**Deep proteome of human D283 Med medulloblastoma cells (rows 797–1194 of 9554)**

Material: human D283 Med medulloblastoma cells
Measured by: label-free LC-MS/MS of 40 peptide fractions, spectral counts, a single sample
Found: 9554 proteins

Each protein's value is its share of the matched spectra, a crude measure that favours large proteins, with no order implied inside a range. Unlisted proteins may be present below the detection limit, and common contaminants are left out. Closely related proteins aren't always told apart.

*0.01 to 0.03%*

| Gene name | Accession | Protein name |
| --- | --- | --- |
| AARS2 | Q5JTZ9 | Alanine--tRNA ligase, mitochondrial |
| AARSD1 | Q9BTE6 | Alanyl-tRNA editing protein Aarsd1 |
| AASS | Q9UDR5 | Alpha-aminoadipic semialdehyde synthase, mitochondrial |
| ABCD3 | P28288 | ATP-binding cassette sub-family D member 3 |
| ABCE1 | P61221 | ATP-binding cassette sub-family E member 1 |
| ABCF1 | Q8NE71 | ATP-binding cassette sub-family F member 1 |
| ACAD9 | Q9H845 | Complex I assembly factor ACAD9, mitochondrial |
| ACTL6A | O96019 | Actin-like protein 6A |
| ACTN1 | P12814 | Alpha-actinin-1 |
| ADAM10 | O14672 | Disintegrin and metalloproteinase domain-containing protein 10 |
| ADH5 | P11766 | Alcohol dehydrogenase class-3 |
| AFG2A | Q8NB90 | ATPase family gene 2 protein homolog A |
| AGK | Q53H12 | Acylglycerol kinase, mitochondrial |
| AGPS | O00116 | Alkyldihydroxyacetonephosphate synthase, peroxisomal |
| AHDC1 | Q5TGY3 | Transcription factor Gibbin |
| AIFM1 | O95831 | Apoptosis-inducing factor 1, mitochondrial |
| ALDH2 | P05091 | Aldehyde dehydrogenase, mitochondrial |
| ALDH3A2 | P51648 | Aldehyde dehydrogenase family 3 member A2 |
| ALDH9A1 | P49189 | 4-trimethylaminobutyraldehyde dehydrogenase |
| ALYREF | Q86V81 | THO complex subunit 4 |
| ANAPC7 | Q9UJX3 | Anaphase-promoting complex subunit 7 |
| ANK2 | Q01484 | Ankyrin-2 |
| ANKHD1 | Q8IWZ3 | Ankyrin repeat and KH domain-containing protein 1 |
| ANKLE2 | Q86XL3 | Ankyrin repeat and LEM domain-containing protein 2 |
| AP2M1 | Q96CW1 | AP-2 complex subunit mu |
| AP3B1 | O00203 | AP-3 complex subunit beta-1 |
| AP3M1 | Q9Y2T2 | AP-3 complex subunit mu-1 |
| APC | P25054 | Adenomatous polyposis coli protein |
| APMAP | Q9HDC9 | Adipocyte plasma membrane-associated protein |
| ARHGAP32 | A7KAX9 | Rho GTPase-activating protein 32 |
| ASH1L | Q9NR48 | Histone-lysine N-methyltransferase ASH1L |
| ASNS | P08243 | Asparagine synthetase [glutamine-hydrolyzing] |
| ATAD3A | Q9NVI7 | ATPase family AAA domain-containing protein 3A |
| ATL3 | Q6DD88 | Atlastin-3 |
| ATP2C1 | P98194 | Calcium-transporting ATPase type 2C member 1 |
| ATP6V0A1 | Q93050 | V-type proton ATPase 116 kDa subunit a 1 |
| ATRX | P46100 | Transcriptional regulator ATRX |
| BAG3 | O95817 | BAG family molecular chaperone regulator 3 |
| BAZ1A | Q9NRL2 | Bromodomain adjacent to zinc finger domain protein 1A |
| BAZ2A | Q9UIF9 | Bromodomain adjacent to zinc finger domain protein 2A |
| BAZ2B | Q9UIF8 | Bromodomain adjacent to zinc finger domain protein 2B |
| BCOR | Q6W2J9 | BCL-6 corepressor |
| BLTP2 | Q14667 | Bridge-like lipid transfer protein family member 2 |
| BRD2 | P25440 | Bromodomain-containing protein 2 |
| BRD4 | O60885 | Bromodomain-containing protein 4 |
| BSN | Q9UPA5 | Protein bassoon |
| BZW1 | Q7L1Q6 | eIF5-mimic protein 2 |
| CADPS | Q9ULU8 | Calcium-dependent secretion activator 1 |
| CAMSAP1 | Q5T5Y3 | Calmodulin-regulated spectrin-associated protein 1 |
| CAMSAP3 | Q9P1Y5 | Calmodulin-regulated spectrin-associated protein 3 |
| CBSL | P0DN79 | Cystathionine beta-synthase-like protein |
| CBX1 | P83916 | Chromobox protein homolog 1 |
| CBX5 | P45973 | Chromobox protein homolog 5 |
| CCAR2 | Q8N163 | Cell cycle and apoptosis regulator protein 2 |
| CCDC47 | Q96A33 | PAT complex subunit CCDC47 |
| CCDC86 | Q9H6F5 | Coiled-coil domain-containing protein 86 |
| CDC42BPB | Q9Y5S2 | Serine/threonine-protein kinase MRCK beta |
| CDH2 | P19022 | Cadherin-2 |
| CEBPZ | Q03701 | CCAAT/enhancer-binding protein zeta |
| CELF1 | Q92879 | CUGBP Elav-like family member 1 |
| CERS2 | Q96G23 | Ceramide synthase 2 |
| CHD1L | Q86WJ1 | Chromodomain-helicase-DNA-binding protein 1-like |
| CHD2 | O14647 | Chromodomain-helicase-DNA-binding protein 2 |
| CHTOP | Q9Y3Y2 | Chromatin target of PRMT1 protein |
| CLASP2 | O75122 | CLIP-associating protein 2 |
| CLNS1A | P54105 | Methylosome subunit pICln |
| CLPX | O76031 | ATP-dependent clpX-like chaperone, mitochondrial |
| CNN2 | Q99439 | Calponin-2 |
| CNN3 | Q15417 | Calponin-3 |
| CNOT2 | Q9NZN8 | CCR4-NOT transcription complex subunit 2 |
| COMT | P21964 | Catechol O-methyltransferase |
| COPS4 | Q9BT78 | COP9 signalosome complex subunit 4 |
| CORO1C | Q9ULV4 | Coronin-1C |
| CPSF3 | Q9UKF6 | Cleavage and polyadenylation specificity factor subunit 3 |
| CPSF6 | Q16630 | Cleavage and polyadenylation specificity factor subunit 6 |
| CPSF7 | Q8N684 | Cleavage and polyadenylation specificity factor subunit 7 |
| CRISPLD1 | Q9H336 | Cysteine-rich secretory protein LCCL domain-containing 1 |
| CTNNA1 | P35221 | Catenin alpha-1 |
| CUL1 | Q13616 | Cullin-1 |
| CUX1 | P39880 | Homeobox protein cut-like 1 |
| CWC22 | Q9HCG8 | Pre-mRNA-splicing factor CWC22 homolog |
| CYB5A | P00167 | Cytochrome b5 |
| DAP3 | P51398 | Small ribosomal subunit protein mS29 |
| DBI | P07108 | Acyl-CoA-binding protein |
| DBN1 | Q16643 | Drebrin |
| DCAKD | Q8WVC6 | Dephospho-CoA kinase domain-containing protein |
| DCP1A | Q9NPI6 | mRNA-decapping enzyme 1A |
| DDX10 | Q13206 | Probable ATP-dependent RNA helicase DDX10 |
| DDX27 | Q96GQ7 | Probable ATP-dependent RNA helicase DDX27 |
| DDX41 | Q9UJV9 | Probable ATP-dependent RNA helicase DDX41 |
| DDX54 | Q8TDD1 | ATP-dependent RNA helicase DDX54 |
| DEK | P35659 | Protein DEK |
| DERL1 | Q9BUN8 | Derlin-1 |
| DHX36 | Q9H2U1 | ATP-dependent DNA/RNA helicase DHX36 |
| DHX37 | Q8IY37 | Probable ATP-dependent RNA helicase DHX37 |
| DHX57 | Q6P158 | Putative ATP-dependent RNA helicase DHX57 |
| DIDO1 | Q9BTC0 | Death-inducer obliterator 1 |
| DIP2B | Q9P265 | Disco-interacting protein 2 homolog B |
| DMD | P11532 | Dystrophin |
| DMXL2 | Q8TDJ6 | DmX-like protein 2 |
| DNAJA1 | P31689 | DnaJ homolog subfamily A member 1 |
| DNAJA3 | Q96EY1 | DnaJ homolog subfamily A member 3, mitochondrial |
| DNM1L | O00429 | Dynamin-1-like protein |
| DNMBP | Q6XZF7 | Dynamin-binding protein |
| DOCK1 | Q14185 | Dedicator of cytokinesis protein 1 |
| DPYSL2 | Q16555 | Dihydropyrimidinase-related protein 2 |
| DYNC1I2 | Q13409 | Cytoplasmic dynein 1 intermediate chain 2 |
| ECHS1 | P30084 | Enoyl-CoA hydratase, mitochondrial |
| EED | O75530 | Polycomb protein EED |
| EEFSEC | P57772 | Selenocysteine-specific elongation factor |
| EIF2AK3 | Q9NZJ5 | Eukaryotic translation initiation factor 2-alpha kinase 3 |
| EIF3CL/EIF3C | B5ME19 | Eukaryotic translation initiation factor 3 subunit C-like protein |
| EIF3E | P60228 | Eukaryotic translation initiation factor 3 subunit E |
| EML4 | Q9HC35 | Echinoderm microtubule-associated protein-like 4 |
| EMSY | Q7Z589 | BRCA2-interacting transcriptional repressor EMSY |
| ENO2 | P09104 | Gamma-enolase |
| ENO3 | P13929 | Beta-enolase |
| EP300 | Q09472 | Histone acetyltransferase p300 |
| ERLIN2 | O94905 | Erlin-2 |
| ETF1 | P62495 | Eukaryotic peptide chain release factor subunit 1 |
| FANCI | Q9NVI1 | Fanconi anemia group I protein |
| FARSB | Q9NSD9 | Phenylalanine--tRNA ligase beta subunit |
| FERMT2 | Q96AC1 | Fermitin family homolog 2 |
| FMR1 | Q06787 | Fragile X messenger ribonucleoprotein 1 |
| FNDC3A | Q9Y2H6 | Fibronectin type-III domain-containing protein 3A |
| FOXK1 | P85037 | Forkhead box protein K1 |
| FRAS1 | Q86XX4 | Extracellular matrix organizing protein FRAS1 |
| FYCO1 | Q9BQS8 | FYVE and coiled-coil domain-containing protein 1 |
| GALNT10 | Q86SR1 | Polypeptide N-acetylgalactosaminyltransferase 10 |
| GATAD2A | Q86YP4 | Transcriptional repressor p66-alpha |
| GDI2 | P50395 | Rab GDP dissociation inhibitor beta |
| GFM2 | Q969S9 | Ribosome-releasing factor 2, mitochondrial |
| GLCE | O94923 | D-glucuronyl C5-epimerase |
| GLG1 | Q92896 | Golgi apparatus protein 1 |
| GLIPR2 | Q9H4G4 | Golgi-associated plant pathogenesis-related protein 1 |
| GLS | O94925 | Glutaminase kidney isoform, mitochondrial |
| GNB3 | P16520 | Guanine nucleotide-binding protein G(I)/G(S)/G(T) subunit beta-3 |
| GOLGA3 | Q08378 | Golgin subfamily A member 3 |
| GOT2 | P00505 | Aspartate aminotransferase, mitochondrial |
| GPRIN3 | Q6ZVF9 | G protein-regulated inducer of neurite outgrowth 3 |
| GTPBP1 | O00178 | GTP-binding protein 1 |
| GYS1 | P13807 | Glycogen [starch] synthase, muscle |
| HADH | Q16836 | Hydroxyacyl-coenzyme A dehydrogenase, mitochondrial |
| HBS1L | Q9Y450 | HBS1-like protein |
| HECTD1 | Q9ULT8 | E3 ubiquitin-protein ligase HECTD1 |
| HNRNPAB | Q99729 | Heterogeneous nuclear ribonucleoprotein A/B |
| HNRNPLL | Q8WVV9 | Heterogeneous nuclear ribonucleoprotein L-like |
| HSD17B10 | Q99714 | 3-hydroxyacyl-CoA dehydrogenase type-2 |
| HSD17B11 | Q8NBQ5 | Estradiol 17-beta-dehydrogenase 11 |
| HSD17B8 | Q92506 | (3R)-3-hydroxyacyl-CoA dehydrogenase |
| IGF2BP3 | O00425 | Insulin-like growth factor 2 mRNA-binding protein 3 |
| INSR | P06213 | Insulin receptor |
| INTS6 | Q9UL03 | Integrator complex subunit 6 |
| IQGAP3 | Q86VI3 | Ras GTPase-activating-like protein IQGAP3 |
| IRF2BPL | Q9H1B7 | Probable E3 ubiquitin-protein ligase IRF2BPL |
| KANSL1 | Q7Z3B3 | KAT8 regulatory NSL complex subunit 1 |
| KDM3A | Q9Y4C1 | Lysine-specific demethylase 3A |
| KDM5A | P29375 | Lysine-specific demethylase 5A |
| KIF14 | Q15058 | Kinesin-like protein KIF14 |
| KIF1B | O60333 | Kinesin-like protein KIF1B |
| KIF20B | Q96Q89 | Kinesin-like protein KIF20B |
| KIF4A | O95239 | Chromosome-associated kinesin KIF4A |
| KLC1 | Q07866 | Kinesin light chain 1 |
| KNL1 | Q8NG31 | Outer kinetochore KNL1 complex subunit KNL1 |
| KNTC1 | P50748 | Kinetochore-associated protein 1 |
| LAMA5 | O15230 | Laminin subunit alpha-5 |
| LAMB2 | P55268 | Laminin subunit beta-2 |
| LAP3 | P28838 | Cytosol aminopeptidase |
| LAS1L | Q9Y4W2 | Ribosomal biogenesis protein LAS1L |
| LEMD3 | Q9Y2U8 | Inner nuclear membrane protein Man1 |
| LGALS3BP | Q08380 | Galectin-3-binding protein |
| LMAN1 | P49257 | Protein ERGIC-53 |
| LMAN2 | Q12907 | Vesicular integral-membrane protein VIP36 |
| LNPEP | Q9UIQ6 | Leucyl-cystinyl aminopeptidase |
| LTA4H | P09960 | Leukotriene A-4 hydrolase |
| LUC7L2 | Q9Y383 | Putative RNA-binding protein Luc7-like 2 |
| MARK2 | Q7KZI7 | Serine/threonine-protein kinase MARK2 |
| MAT2A | P31153 | S-adenosylmethionine synthase isoform type-2 |
| MCM3AP | O60318 | Germinal-center associated nuclear protein |
| MDH1 | P40925 | Malate dehydrogenase, cytoplasmic |
| ME2 | P23368 | NAD-dependent malic enzyme, mitochondrial |
| MED23 | Q9ULK4 | Mediator of RNA polymerase II transcription subunit 23 |
| MEPCE | Q7L2J0 | 7SK snRNA methylphosphate capping enzyme |
| MFGE8 | Q08431 | Lactadherin |
| MGA | Q8IWI9 | MAX gene-associated protein |
| MIA3 | Q5JRA6 | Transport and Golgi organization protein 1 homolog |
| MORC2 | Q9Y6X9 | ATPase MORC2 |
| MOV10 | Q9HCE1 | Helicase MOV-10 |
| MPDZ | O75970 | Multiple PDZ domain protein |
| MRPL28 | Q13084 | Large ribosomal subunit protein bL28m |
| MRPL45 | Q9BRJ2 | Large ribosomal subunit protein mL45 |
| MSH3 | P20585 | DNA mismatch repair protein Msh3 |
| MT-ATP8 | P03928 | ATP synthase F(0) complex subunit 8 |
| MTCH2 | Q9Y6C9 | Mitochondrial carrier homolog 2 |
| MTHFD1L | Q6UB35 | Monofunctional C1-tetrahydrofolate synthase, mitochondrial |
| MYO18A | Q92614 | Unconventional myosin-XVIIIa |
| MYO5A | Q9Y4I1 | Unconventional myosin-Va |
| NAA15 | Q9BXJ9 | N-alpha-acetyltransferase 15, NatA auxiliary subunit |
| NASP | P49321 | Nuclear autoantigenic sperm protein |
| NCBP1 | Q09161 | Nuclear cap-binding protein subunit 1 |
| NCOR1 | O75376 | Nuclear receptor corepressor 1 |
| NDC1 | Q9BTX1 | Nucleoporin NDC1 |
| NDUFA9 | Q16795 | NADH dehydrogenase [ubiquinone] 1 alpha subcomplex subunit 9, mitochondrial |
| NEDD4L | Q96PU5 | E3 ubiquitin-protein ligase NEDD4-like |
| NEFH | P12036 | Neurofilament heavy polypeptide |
| NFXL1 | Q6ZNB6 | NF-X1-type zinc finger protein NFXL1 |
| NIFK | Q9BYG3 | MKI67 FHA domain-interacting nucleolar phosphoprotein |
| NIPSNAP1 | Q9BPW8 | Protein NipSnap homolog 1 |
| NMT1 | P30419 | Glycylpeptide N-tetradecanoyltransferase 1 |
| NOL7 | Q9UMY1 | U3 small nucleolar RNA-associated protein NOL7 |
| NOTCH2 | Q04721 | Neurogenic locus notch homolog protein 2 |
| NSD3 | Q9BZ95 | Histone-lysine N-methyltransferase NSD3 |
| NSUN2 | Q08J23 | RNA cytosine C(5)-methyltransferase NSUN2 |
| NUDT21 | O43809 | Cleavage and polyadenylation specificity factor subunit 5 |
| NUFIP2 | Q7Z417 | FMR1-interacting protein NUFIP2 |
| NUP107 | P57740 | Nuclear pore complex protein Nup107 |
| NUP188 | Q5SRE5 | Nucleoporin NUP188 |
| NUP54 | Q7Z3B4 | Nucleoporin p54 |
| NUP93 | Q8N1F7 | Nuclear pore complex protein Nup93 |
| NVL | O15381 | Nuclear valosin-containing protein-like |
| OGDH | Q02218 | 2-oxoglutarate dehydrogenase complex component E1 |
| OPA1 | O60313 | Dynamin-like GTPase OPA1, mitochondrial |
| OXCT1 | P55809 | Succinyl-CoA:3-ketoacid coenzyme A transferase 1, mitochondrial |
| PABPN1 | Q86U42 | Polyadenylate-binding protein 2 |
| PAK1IP1 | Q9NWT1 | p21-activated protein kinase-interacting protein 1 |
| PAK2 | Q13177 | Serine/threonine-protein kinase PAK 2 |
| PARD3 | Q8TEW0 | Partitioning defective 3 homolog |
| PCCA | P05165 | Propionyl-CoA carboxylase alpha chain, mitochondrial |
| PCNT | O95613 | Pericentrin |
| PDIA4 | P13667 | Protein disulfide-isomerase A4 |
| PDLIM5 | Q96HC4 | PDZ and LIM domain protein 5 |
| PFAS | O15067 | Phosphoribosylformylglycinamidine synthase |
| PFKL | P17858 | ATP-dependent 6-phosphofructokinase, liver type |
| PFKP | Q01813 | ATP-dependent 6-phosphofructokinase, platelet type |
| PFN1 | P07737 | Profilin-1 |
| PGAM1 | P18669 | Phosphoglycerate mutase 1 |
| PHF3 | Q92576 | PHD finger protein 3 |
| PHKB | Q93100 | Phosphorylase b kinase regulatory subunit beta |
| PIGS | Q96S52 | GPI-anchor transamidase component PIGS |
| PIKFYVE | Q9Y2I7 | 1-phosphatidylinositol 3-phosphate 5-kinase |
| PLCH1 | Q4KWH8 | 1-phosphatidylinositol 4,5-bisphosphate phosphodiesterase eta-1 |
| POFUT1 | Q9H488 | GDP-fucose protein O-fucosyltransferase 1 |
| POLG | P54098 | DNA polymerase subunit gamma-1 |
| POLR1E | Q9GZS1 | DNA-directed RNA polymerase I subunit RPA49 |
| POLR3B | Q9NW08 | DNA-directed RNA polymerase III subunit RPC2 |
| POLR3E | Q9NVU0 | DNA-directed RNA polymerase III subunit RPC5 |
| PPP2CA | P67775 | Serine/threonine-protein phosphatase 2A catalytic subunit alpha isoform |
| PPP4R3A | Q6IN85 | Serine/threonine-protein phosphatase 4 regulatory subunit 3A |
| PRDX4 | Q13162 | Peroxiredoxin-4 |
| PREP | P48147 | Prolyl endopeptidase |
| PRMT1 | Q99873 | Protein arginine N-methyltransferase 1 |
| PRMT5 | O14744 | Protein arginine N-methyltransferase 5 |
| PRPF3 | O43395 | U4/U6 small nuclear ribonucleoprotein Prp3 |
| PRPF40A | O75400 | Pre-mRNA-processing factor 40 homolog A |
| PRR12 | Q9ULL5 | Proline-rich protein 12 |
| PRRC2B | Q5JSZ5 | Protein PRRC2B |
| PSMC3 | P17980 | 26S proteasome regulatory subunit 6A |
| PSMC4 | P43686 | 26S proteasome regulatory subunit 6B |
| PSMC5 | P62195 | 26S proteasome regulatory subunit 8 |
| PSMC6 | P62333 | 26S proteasome regulatory subunit 10B |
| PSMD13 | Q9UNM6 | 26S proteasome non-ATPase regulatory subunit 13 |
| PSME4 | Q14997 | Proteasome activator complex subunit 4 |
| PTBP3 | O95758 | Polypyrimidine tract-binding protein 3 |
| PTK2 | Q05397 | Focal adhesion kinase 1 |
| PTPN23 | Q9H3S7 | Tyrosine-protein phosphatase non-receptor type 23 |
| PWP2 | Q15269 | Periodic tryptophan protein 2 homolog |
| PYCR2 | Q96C36 | Pyrroline-5-carboxylate reductase 2 |
| PYGL | P06737 | Glycogen phosphorylase, liver form |
| QSER1 | Q2KHR3 | Glutamine and serine-rich protein 1 |
| QSOX2 | Q6ZRP7 | Sulfhydryl oxidase 2 |
| RAD21 | O60216 | Double-strand-break repair protein rad21 homolog |
| RAD50 | Q92878 | DNA repair protein RAD50 |
| RAE1 | P78406 | mRNA export factor RAE1 |
| RAI14 | Q9P0K7 | Ankycorbin |
| RALGAPB | Q86X10 | Ral GTPase-activating protein subunit beta |
| RANGAP1 | P46060 | Ran GTPase-activating protein 1 |
| RAP1B | P61224 | Ras-related protein Rap-1b |
| RASAL2 | Q9UJF2 | Ras GTPase-activating protein nGAP |
| RB1 | P06400 | Retinoblastoma-associated protein |
| RBM12 | Q9NTZ6 | RNA-binding protein 12 |
| RCN1 | Q15293 | Reticulocalbin-1 |
| RDX | P35241 | Radixin |
| REV3L | O60673 | DNA polymerase zeta catalytic subunit |
| RFC3 | P40938 | Replication factor C subunit 3 |
| RFC4 | P35249 | Replication factor C subunit 4 |
| RHOT1 | Q8IXI2 | Mitochondrial Rho GTPase 1 |
| RHOT2 | Q8IXI1 | Mitochondrial Rho GTPase 2 |
| RNPS1 | Q15287 | RNA-binding protein with serine-rich domain 1 |
| RO60 | P10155 | RNA-binding protein RO60 |
| RPL10 | P27635 | Large ribosomal subunit protein uL16 |
| RPL12 | P30050 | Large ribosomal subunit protein uL11 |
| RPL24 | P83731 | Large ribosomal subunit protein eL24 |
| RPL29 | P47914 | Large ribosomal subunit protein eL29 |
| RPL38 | P63173 | Large ribosomal subunit protein eL38 |
| RPS14 | P62263 | Small ribosomal subunit protein uS11 |
| RPS23 | P62266 | Small ribosomal subunit protein uS12 |
| RPS6KA1 | Q15418 | Ribosomal protein S6 kinase alpha-1 |
| RPTOR | Q8N122 | Regulatory-associated protein of mTOR |
| RSF1 | Q96T23 | Remodeling and spacing factor 1 |
| RTCB | Q9Y3I0 | RNA-splicing ligase RtcB homolog |
| RTN3 | O95197 | Reticulon-3 |
| RUVBL1 | Q9Y265 | RuvB-like 1 |
| SACM1L | Q9NTJ5 | Phosphatidylinositol-3-phosphatase SAC1 |
| SAMM50 | Q9Y512 | Sorting and assembly machinery component 50 homolog |
| SBNO1 | A3KN83 | Protein strawberry notch homolog 1 |
| SCML2 | Q9UQR0 | Sex comb on midleg-like protein 2 |
| SCRIB | Q14160 | Protein scribble homolog |
| SEC24C | P53992 | Protein transport protein Sec24C |
| SEPTIN9 | Q9UHD8 | Septin-9 |
| SETX | Q7Z333 | Probable helicase senataxin |
| SF1 | Q15637 | Splicing factor 1 |
| SIN3A | Q96ST3 | Paired amphipathic helix protein Sin3a |
| SLC12A2 | P55011 | Solute carrier family 12 member 2 |
| SLC25A1 | P53007 | Tricarboxylate transport protein, mitochondrial |
| SLC25A11 | Q02978 | Mitochondrial 2-oxoglutarate/malate carrier protein |
| SLC25A12 | O75746 | Electrogenic aspartate/glutamate antiporter SLC25A12, mitochondrial |
| SLC25A13 | Q9UJS0 | Electrogenic aspartate/glutamate antiporter SLC25A13, mitochondrial |
| SLC25A24 | Q6NUK1 | Mitochondrial adenyl nucleotide antiporter SLC25A24 |
| SLC25A6 | P12236 | ADP/ATP translocase 3 |
| SLC3A2 | P08195 | Amino acid transporter heavy chain SLC3A2 |
| SLTM | Q9NWH9 | SAFB-like transcription modulator |
| SMARCD1 | Q96GM5 | SWI/SNF-related matrix-associated actin-dependent regulator of chromatin subfamily D member 1 |
| SMG7 | Q92540 | Nonsense-mediated mRNA decay factor SMG7 |
| SNRPB | P14678 | Small nuclear ribonucleoprotein-associated proteins B and B' |
| SNU13 | P55769 | NHP2-like protein 1 |
| SNW1 | Q13573 | SNW domain-containing protein 1 |
| SORD | Q00796 | Sorbitol dehydrogenase |
| SQLE | Q14534 | Squalene monooxygenase |
| SRBD1 | Q8N5C6 | S1 RNA-binding domain-containing protein 1 |
| SRP54 | P61011 | Signal recognition particle subunit SRP54 |
| SRSF7 | Q16629 | Serine/arginine-rich splicing factor 7 |
| STAT3 | P40763 | Signal transducer and activator of transcription 3 |
| STIP1 | P31948 | Stress-induced-phosphoprotein 1 |
| STOM | P27105 | Stomatin |
| STRAP | Q9Y3F4 | Serine-threonine kinase receptor-associated protein |
| STX5 | Q13190 | Syntaxin-5 |
| SUCLG1 | P53597 | Succinate--CoA ligase [ADP/GDP-forming] subunit alpha, mitochondrial |
| SUN1 | O94901 | SUN domain-containing protein 1 |
| SUPT5H | O00267 | Transcription elongation factor SPT5 |
| SURF4 | O15260 | Surfeit locus protein 4 |
| SVIL | O95425 | Supervillin |
| SYNE1 | Q8NF91 | Nesprin-1 |
| TANC2 | Q9HCD6 | Protein TANC2 |
| TARS2 | Q9BW92 | Threonine--tRNA ligase, mitochondrial |
| TBC1D10B | Q4KMP7 | TBC1 domain family member 10B |
| TCERG1 | O14776 | Transcription elongation regulator 1 |
| TELO2 | Q9Y4R8 | Telomere length regulation protein TEL2 homolog |
| THOC1 | Q96FV9 | THO complex subunit 1 |
| THRAP3 | Q9Y2W1 | Thyroid hormone receptor-associated protein 3 |
| TIA1 | P31483 | Cytotoxic granule associated RNA binding protein TIA1 |
| TIMM17B | O60830 | Mitochondrial import inner membrane translocase subunit Tim17-B |
| TMEM11 | P17152 | Transmembrane protein 11, mitochondrial |
| TMEM201 | Q5SNT2 | Transmembrane protein 201 |
| TNRC18 | O15417 | Trinucleotide repeat-containing gene 18 protein |
| TNRC6A | Q8NDV7 | Trinucleotide repeat-containing gene 6A protein |
| TOR1AIP1 | Q5JTV8 | Torsin-1A-interacting protein 1 |
| TRIP11 | Q15643 | Thyroid receptor-interacting protein 11 |
| TSC2 | P49815 | Tuberin |
| TTC3 | P53804 | E3 ubiquitin-protein ligase TTC3 |
| TUBGCP6 | Q96RT7 | Gamma-tubulin complex component 6 |
| TXNRD1 | Q16881 | Thioredoxin reductase 1, cytoplasmic |
| U2AF1 | Q01081 | Splicing factor U2AF 35 kDa subunit |
| UBA6 | A0AVT1 | Ubiquitin-like modifier-activating enzyme 6 |
| UBE2O | Q9C0C9 | (E3-independent) E2 ubiquitin-conjugating enzyme |
| UBE4B | O95155 | Ubiquitin conjugation factor E4 B |
| UBQLN4 | Q9NRR5 | Ubiquilin-4 |
| UFL1 | O94874 | E3 UFM1-protein ligase 1 |
| UNC13B | O14795 | Protein unc-13 homolog B |
| UPF2 | Q9HAU5 | Regulator of nonsense transcripts 2 |
| USP24 | Q9UPU5 | Ubiquitin carboxyl-terminal hydrolase 24 |
| UTP4 | Q969X6 | U3 small nucleolar RNA-associated protein 4 homolog |
| VAPA | Q9P0L0 | Vesicle-associated membrane protein-associated protein A |
| VCL | P18206 | Vinculin |
| VCPIP1 | Q96JH7 | Deubiquitinating protein VCPIP1 |
| VPS13A | Q96RL7 | Intermembrane lipid transfer protein VPS13A |
| VPS13B | Q7Z7G8 | Intermembrane lipid transfer protein VPS13B |
| VPS35 | Q96QK1 | Vacuolar protein sorting-associated protein 35 |
| WASHC5 | Q12768 | WASH complex subunit 5 |
| WDR11 | Q9BZH6 | WD repeat-containing protein 11 |
| WDR43 | Q15061 | WD repeat-containing protein 43 |
| WDR6 | Q9NNW5 | tRNA (34-2'-O)-methyltransferase regulator WDR6 |
| WDR62 | O43379 | WD repeat-containing protein 62 |
| WDR7 | Q9Y4E6 | WD repeat-containing protein 7 |
| WDR75 | Q8IWA0 | WD repeat-containing protein 75 |
| WDR82 | Q6UXN9 | WD repeat-containing protein 82 |
| WTAP | Q15007 | Pre-mRNA-splicing regulator WTAP |
| XPO4 | Q9C0E2 | Exportin-4 |
| XPO7 | Q9UIA9 | Exportin-7 |
| YARS1 | P54577 | Tyrosine--tRNA ligase, cytoplasmic |
| YEATS2 | Q9ULM3 | YEATS domain-containing protein 2 |
| YES1 | P07947 | Tyrosine-protein kinase Yes |
| ZC3H4 | Q9UPT8 | Zinc finger CCCH domain-containing protein 4 |
| ZC3HAV1 | Q7Z2W4 | Zinc finger CCCH-type antiviral protein 1 |
| ZFPM2 | Q8WW38 | Zinc finger protein ZFPM2 |
| ZNF292 | O60281 | Zinc finger protein 292 |
| ZNF326 | Q5BKZ1 | DBIRD complex subunit ZNF326 |
| ZNF629 | Q9UEG4 | Zinc finger protein 629 |
| ZNF644 | Q9H582 | Zinc finger protein 644 |